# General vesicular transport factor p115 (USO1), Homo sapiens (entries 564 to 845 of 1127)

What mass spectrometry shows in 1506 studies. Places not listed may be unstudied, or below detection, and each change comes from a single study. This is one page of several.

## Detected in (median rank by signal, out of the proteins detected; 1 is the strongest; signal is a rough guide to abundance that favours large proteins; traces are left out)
MAST109 cells | #1500 of 8700 (1 study)
DAOY cells | #1200 of 5900 (2 studies, 760 to 1600)
fibroblastic foci | #700 of 2000 (2 studies, 670 to 720)
umbilical vein endothelial cells | #1000 of 4100 (6 studies, 340 to 1900)
HEK293 Flp-In cells | #1400 of 8400 (1 study)
skin | #920 of 3400 (11 studies, middle half 750 to 1100)
colon cancer cells | #1200 of 6100 (1 study)
adrenal medulla | #770 of 2400 (1 study)
hepatocyte spheroids | #890 of 3200 (3 studies, 570 to 1200)
synovial fibroblasts | #1000 of 4100 (2 studies, 650 to 1400)
pancreatic ductal adenocarcinoma xenograft (Homo sapiens with Mus musculus) | #830 of 2800 (1 study)
intervertebral disc | #590 of 1400 (1 study)
Flp-In T-REx 293 cells | #1400 of 8300 (1 study)
colorectal adenoma | #1100 of 5200 (2 studies, 810 to 1500)
HEK293 cells | #1200 of 5400 (53 studies, middle half 940 to 1300)
HCC38 cells | #490 of 960 (1 study)
craniopharyngioma | #950 of 3600 (1 study)
blood neutrophils | #940 of 3500 (10 studies, middle half 760 to 1000)
peripheral blood AML blasts | #1200 of 5500 (1 study)
adrenal gland | #1300 of 6300 (3 studies, 790 to 1500)
MCF-7 cells | #1100 of 4600 (29 studies, middle half 790 to 1400)
MNT-1 cells | #1200 of 5800 (2 studies, 640 to 1800)
VM-Cub-1 cells | #780 of 2400 (1 study)
SCC61 cells | #920 of 3300 (1 study)
kidney tubules | #1100 of 5000 (1 study)
IMR-90 cells | #1400 of 7500 (1 study)
CHLA-266 cells | #850 of 2700 (1 study)
KCNR cells | #1500 of 8700 (1 study)
SK-N-SH cells | #940 of 3300 (1 study)
glomeruli | #1000 of 3800 (2 studies, 930 to 1100)
SK-MEL-239 cells | #1100 of 4700 (1 study)
uterine fluid | #800 of 2400 (1 study)
neuroblastoma cells | #850 of 2700 (2 studies, 840 to 860)
monocytes | #880 of 2900 (4 studies, 460 to 1200)
endometrial organoids | #530 of 1100 (1 study)
pheochromocytoma cells | #980 of 3600 (1 study)
bronchoalveolar lavage fluid | #730 of 2000 (3 studies, 680 to 980)
distal colon | #650 of 1600 (1 study)
neurons | #1300 of 5800 (1 study)
gingival crevicular fluid (Homo sapiens with microbial community) | #820 of 2500 (1 study)
CD4+ CAR-T cells | #1200 of 5100 (1 study)
double-positive cells | #1300 of 5800 (1 study)
BT12 cells | #800 of 2400 (1 study)
coronary artery endothelial cells | #1000 of 3900 (4 studies, 730 to 1500)
cytotrophoblast progenitor cells | #900 of 2900 (1 study)
PeTa cells | #1000 of 3700 (1 study)
placenta | #670 of 1600 (3 studies, 390 to 1300)
CD8+ T cell clones | #890 of 2800 (1 study)
SQ20B cells | #950 of 3200 (1 study)
RS4;11 cells | #1300 of 5800 (1 study)
colon organoids | #970 of 3300 (3 studies, 440 to 1200)
dorsolateral prefrontal cortex | #900 of 2800 (1 study)
NB4 cells | #1200 of 4900 (2 studies, 970 to 1400)
CD3+ T cells | #940 of 3100 (1 study)
colon submucosa/wall | #930 of 3000 (1 study)
PL45 cells | #850 of 2500 (1 study)
mobilized peripheral blood CD34+ cells | #1600 of 8300 (1 study)
epidermis of skin equivalent | #1000 of 3700 (1 study)
iPSC-derived midbrain progenitor cells | #1400 of 6700 (1 study)
naive T cells | #1300 of 5400 (1 study)
skeletal muscle | #800 of 2100 (16 studies, middle half 720 to 1100)
carotid atherosclerotic plaque | #960 of 3000 (2 studies, 440 to 1500)
glioblastoma tumor | #980 of 3100 (1 study)
mitral valve | #960 of 3000 (1 study)
lung adenocarcinoma cells | #1500 of 7100 (2 studies, 670 to 2300)
mature scar | #660 of 1400 (1 study)
endometrium | #1100 of 4000 (1 study)
breast | #1100 of 4200 (4 studies, 670 to 1400)
JHOC-5 cells | #1500 of 6900 (2 studies, 1100 to 1800)
sensorimotor cortex | #1000 of 3200 (1 study)
NUGC-4 cells | #860 of 2300 (1 study)
proximal colon | #700 of 1600 (1 study)
monocytes (Homo sapiens with Zika virus) | #950 of 2800 (1 study)
choroid plexus organoids | #1400 of 6300 (1 study)
A549-ACE2 cells (Homo sapiens with Severe acute respiratory syndrome-related coronavirus) | #1300 of 5700 (1 study)
visceral adipose tissue | #870 of 2400 (2 studies, 700 to 1000)
neural progenitor cells | #1400 of 5700 (5 studies, 740 to 1700)
regulatory T cells | #1000 of 3100 (1 study)
CD8+ CAR-T cells | #1400 of 6400 (1 study)
MKL-1 cells (Homo sapiens with Merkel cell polyomavirus) | #1100 of 3900 (1 study)
iPSC-derived podocytes | #1000 of 3400 (1 study)
T-REx-293 cells | #1500 of 7100 (2 studies)
bone marrow mesenchymal progenitor cells | #1100 of 3500 (1 study)
intestine | #880 of 2400 (2 studies, 630 to 1100)
JSQ-3 cells | #1000 of 3300 (1 study)
tumor interstitial fluid | #860 of 2200 (1 study)
duodenum | #660 of 1300 (2 studies, 550 to 780)
H460 cells | #1300 of 4800 (2 studies, 1100 to 1400)
terminal ileum | #710 of 1500 (1 study)
CaOV3 cells | #1300 of 5000 (1 study)
middle temporal gyrus | #1100 of 3200 (1 study)
WM-266-4 cells | #920 of 2500 (1 study)
SNU-387 cells | #1500 of 6300 (2 studies, 1200 to 1700)
brain organoids (Homo sapiens with Oropouche virus) | #1300 of 5200 (1 study)
UM-UC-3 cells | #1200 of 4100 (2 studies, 970 to 1400)
skeletal muscle fibers | #890 of 2300 (6 studies, 560 to 1000)
C3A cells | #1100 of 3400 (1 study)
maternal-fetal contact region | #650 of 1200 (1 study)
BeWo b30 cells | #1200 of 4000 (1 study)
LUHMES cells | #1300 of 4700 (2 studies, 1100 to 1500)
D283 Med cells | #1800 of 9600 (1 study)
iPSC-derived dopaminergic neurons | #1800 of 8800 (1 study)
conventional CD4+ T cells | #1000 of 3000 (1 study)
JeKo-1 cells | #1400 of 5500 (1 study)
Flp-In 293 cells | #1700 of 7700 (1 study)
tear fluid | #1100 of 3200 (2 studies, 860 to 1300)
MKN45 cells | #940 of 2400 (1 study)
iPSC-derived midbrain dopaminergic neurons | #1600 of 6800 (2 studies, 1000 to 2100)
NCI-H2030 cells | #1400 of 5600 (2 studies, 1200 to 1600)
H1688 cells | #890 of 2200 (1 study)
LN-229 cells | #850 of 2000 (2 studies, 600 to 1100)
MO3.13 cells | #860 of 2000 (3 studies, 750 to 940)
BEAS-2B cells | #1400 of 5100 (2 studies, 1100 to 1700)
umbilical cord blood | #900 of 2200 (1 study)
Mast97 cells | #1800 of 8700 (1 study)
AMO-1 cells | #1200 of 3900 (2 studies)
MelJuSo cells | #1400 of 5000 (2 studies, 900 to 1900)
SK-N-BE(2)-C cells | #1300 of 4700 (1 study)
HFF cells infected with parasites (Toxoplasma gondii with Homo sapiens) | #1200 of 4000 (1 study)
olfactory mucosa | #1100 of 3300 (1 study)
thrombus | #940 of 2300 (1 study)
lung alveoli | #800 of 1700 (1 study)
LN-18 cells | #930 of 2300 (1 study)
HFE145 cells | #960 of 2400 (1 study)
ACH-3P cells | #1000 of 2600 (1 study)
heart | #1200 of 3500 (4 studies, 660 to 1800)
thymus | #1100 of 3100 (1 study)
AML cells | #1500 of 5800 (4 studies, 300 to 2000)
C-33 A cells | #730 of 1400 (1 study)
KG-1 cells | #1500 of 6000 (1 study)
Huh7 xenograft tumor (Homo sapiens with Mus musculus) | #1300 of 4400 (1 study)
ventricular zone | #1000 of 2600 (1 study)
kidney | #1100 of 3100 (8 studies, middle half 900 to 1200)
right atrial appendage | #1300 of 3900 (1 study)
CD8+ T cells | #970 of 2400 (4 studies, 880 to 1400)
B cells | #1100 of 2900 (3 studies, 1000 to 1200)
IGROV1 cells | #1500 of 5200 (1 study)
HSMM-C3 cells | #1300 of 4100 (1 study)
HGEK-16 gingival keratinocytes (Homo sapiens with Aggregatibacter aphrophilus) | #1200 of 3300 (1 study)
H1792 cells | #1100 of 2900 (1 study)
SNU-475 cells | #650 of 1000 (1 study)
ReN-derived astrocytes | #990 of 2300 (1 study)
rectal cancer | #1300 of 4000 (1 study)
PC-3 and PC-3M cells | #1100 of 2600 (1 study)
OMM2.3 cells | #1200 of 3300 (1 study)
cortical plate | #1000 of 2600 (1 study)
subcutaneous adipose tissue | #1100 of 3100 (4 studies, 880 to 1600)
brainstem | #1300 of 4000 (1 study)
NCH82 cells | #1100 of 2600 (1 study)
muscle-tendon tissue | #1100 of 3000 (1 study)
Burkitt lymphoma tumor | #1400 of 4900 (1 study)
MDA-MB-415 cells | #1300 of 4000 (1 study)
dermis | #1000 of 2500 (2 studies, 640 to 1400)
amnion | #960 of 2100 (1 study)
blastocyst | #1600 of 5800 (1 study)
HMEC-1 cells | #1200 of 3300 (1 study)
high-grade glioma | #1200 of 3500 (2 studies, 970 to 1500)
temporal artery | #1400 of 4200 (1 study)
blood serum | #760 of 1300 (1 study)
HCC1937 cells | #1300 of 4100 (1 study)
breast cell lines | #1000 of 2300 (1 study)
white matter | #1300 of 3600 (3 studies, 960 to 1300)
spleen | #1200 of 3200 (1 study)
SK-N-BE(2) cells (Homo sapiens with Human alphaherpesvirus 3) | #1600 of 5600 (1 study)
cardiac organoids | #1600 of 5200 (2 studies, 1300 to 1800)
right ventricle myocardium | #1100 of 2600 (1 study)
nasal secretions | #810 of 1400 (1 study)
HD-MB03 cells | #1400 of 4300 (2 studies, 1100 to 1700)
urinary bladder | #1500 of 4600 (1 study)
ES-2 cells | #1500 of 4800 (1 study)
sputum | #1000 of 2200 (2 studies, 700 to 1400)
stratum corneum | #1300 of 3500 (1 study)
bile duct | #1500 of 4600 (1 study)
vertebra | #1700 of 5700 (1 study)
brain | #1500 of 4700 (5 studies, 890 to 2000)
H1975 cells | #1200 of 3000 (1 study)
OMM2.5 cells | #1300 of 3400 (1 study)
esophageal epithelium | #1100 of 2500 (1 study)
tonsil | #1300 of 3600 (2 studies, 1200 to 1500)
lung airway cells | #870 of 1500 (1 study)
1411H cells | #1000 of 2100 (1 study)
BE(2)-C cells | #1700 of 5400 (2 studies, 1500 to 1900)
occipital cortex | #1400 of 3800 (1 study)
A431 cells | #1500 of 4400 (3 studies, 910 to 2100)
olfactory bulb | #1300 of 3000 (2 studies, 1000 to 1500)
embryo | #790 of 1200 (1 study)
melanoma tumor | #1200 of 2700 (1 study)
tumor-associated macrophages | #1600 of 4700 (2 studies, 580 to 2600)
vertebra bone marrow | #1700 of 5400 (1 study)
RT-112 cells | #1200 of 2600 (2 studies, 800 to 1500)
alveolar type 2 epithelial cells | #1200 of 2600 (1 study)
femoral artery | #1400 of 3600 (1 study)
HepaRG cells | #1100 of 2200 (3 studies, 760 to 1200)
trigeminal ganglion | #1100 of 2300 (1 study)
Caki-1 cells | #1100 of 2200 (1 study)
carotid artery | #1100 of 2200 (1 study)
Huh-7 Lunet cells | #1200 of 2700 (1 study)
lymph node | #1100 of 2000 (1 study)
occipital artery | #1500 of 4200 (1 study)
OV231 cells | #2000 of 7200 (1 study)
left ventricle myocardium | #1200 of 2700 (2 studies, 1000 to 1500)
MUTZ-3 cells | #1500 of 4200 (1 study)
air-liquid interface bronchial epithelial cultures (Homo sapiens with Rhinovirus C) | #1000 of 1900 (1 study)
type 2 skeletal muscle fibers | #1000 of 1900 (1 study)
PANC-1 and stellate cell co-culture | #1100 of 2200 (1 study)
HK-2 cells | #1600 of 4600 (2 studies, 1500 to 1700)
HEK293A cells | #1600 of 4400 (1 study)
PEO1 cells | #1900 of 6300 (1 study)
HGEK-16 gingival keratinocytes (Homo sapiens with Aggregatibacter aphrophilus with Aggregatibacter actinomycetemcomitans) | #1400 of 3300 (1 study)
anterior lens capsule | #1800 of 5500 (1 study)
3D intestinal model (Homo sapiens with Entamoeba histolytica) | #850 of 1200 (1 study)
epidermal keratinocytes | #1300 of 2900 (3 studies, 820 to 1400)
HGEK-16 gingival keratinocytes | #1300 of 3100 (1 study)
temporal lobe | #1500 of 3800 (1 study)
type 1 skeletal muscle fibers | #1100 of 1900 (1 study)
outer annulus fibrosus | #950 of 1500 (1 study)
HEL cells | #1800 of 5500 (1 study)
HGEK-16 gingival keratinocytes (Homo sapiens with Aggregatibacter actinomycetemcomitans) | #1400 of 3300 (1 study)
frontal cortex | #1500 of 3900 (4 studies, 1200 to 1800)
amniotic fluid cells | #1300 of 2700 (1 study)
SCC-25 cells | #1400 of 3300 (1 study)
143B cells | #1700 of 4500 (1 study)
thoracic aorta | #2000 of 6800 (1 study)
BPH1 cells | #980 of 1600 (1 study)
myocardium | #1300 of 2800 (1 study)
heart left ventricle | #1400 of 3100 (5 studies, 530 to 1700)
gastric tumor tissue | #960 of 1500 (1 study)
NUGC cells | #1200 of 2200 (1 study)
Huh7 cells (Homo sapiens with Dengue virus) | #1100 of 1800 (1 study)
NCI-H23 cells | #1800 of 5400 (2 studies, 1400 to 2300)
CuFi-5 cells | #1500 of 3700 (1 study)
SF188 cells | #1300 of 2800 (1 study)
motor cortex | #1400 of 3000 (1 study)
cerebellum | #1600 of 3700 (5 studies, 1100 to 1700)
patient-derived glioblastoma cells | #1600 of 4100 (1 study)
frontal lobe | #1400 of 3000 (1 study)
skin tumor | #2100 of 6500 (1 study)
meninges | #1400 of 2800 (2 studies, 1200 to 1500)
RH36 cells | #1700 of 4300 (1 study)
alveoli | #960 of 1400 (1 study)
SK-HEP-1 cells | #1600 of 3600 (1 study)
A375R cells | #2000 of 5600 (1 study)
LGG275 astrocytoma cells | #1900 of 5300 (1 study)
aortic valve | #1600 of 3800 (1 study)
MDA-MB-435 cells | #1200 of 2000 (1 study)
decidua | #1200 of 1900 (1 study)
Huh7 cells (Homo sapiens with Zika virus) | #1100 of 1800 (1 study)
imBMEP-A cells | #1600 of 3500 (1 study)
thyroid | #1200 of 1900 (3 studies)
teratoma | #1600 of 3400 (1 study)
interventricular septum | #2000 of 5400 (1 study)
ovary | #1600 of 3600 (2 studies, 1400 to 1900)
kidney organoids | #1700 of 3800 (2 studies, 1300 to 2100)
cortical neurons | #1300 of 2200 (1 study)
hematopoietic stem cells | #1600 of 3500 (1 study)
HFE cells | #1100 of 1700 (1 study)
pelvis bone marrow | #2100 of 5500 (1 study)
cardiac microtissue | #1600 of 3300 (1 study)
skull | #1800 of 4200 (2 studies, 1700 to 2000)
triple-negative breast cancer cells | #1400 of 2300 (1 study)
Huh7 cells (Homo sapiens with Poliovirus) | #1200 of 1800 (1 study)
MKN cells | #1400 of 2200 (1 study)
pelvis | #2200 of 5400 (1 study)
medulla oblongata | #1600 of 2900 (1 study)
OCI cells | #1700 of 2900 (1 study)
skull bone marrow | #2100 of 4300 (1 study)
SCaBER cells | #2300 of 5400 (1 study)
urine | #1500 of 2300 (1 study)
SupT1 cells | #1500 of 2300 (1 study)
diffuse intrinsic pontine glioma cells | #1800 of 3300 (1 study)
intermediate monocytes | #2100 of 4100 (1 study)
pancreatic cancer cell lines | #2100 of 3500 (1 study)
anus | #1800 of 2600 (1 study)
HSC-6 cells | #2000 of 3200 (1 study)
epithelial cells | #1900 of 2900 (1 study)

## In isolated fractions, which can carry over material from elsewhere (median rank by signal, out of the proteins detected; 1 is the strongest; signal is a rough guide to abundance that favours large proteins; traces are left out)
Huh7 cells, cytoplasm | #170 of 5700 (1 study)
K562 cells, NP-40-soluble fraction | #200 of 5400 (1 study)
K562 cells, lysosomes | #190 of 3700 (1 study)
fibroblasts, cytosol (Homo sapiens with Murine respirovirus) | #260 of 5900 (1 study)
fibroblasts, cytosol | #280 of 6100 (1 study)
NCI-H358 cells in decellularized lung scaffold, extracellular matrix extract (Homo sapiens with Rattus norvegicus) | #200 of 3000 (1 study)
fetal cortex cerebroids, insoluble extracellular matrix fraction | #190 of 2500 (1 study)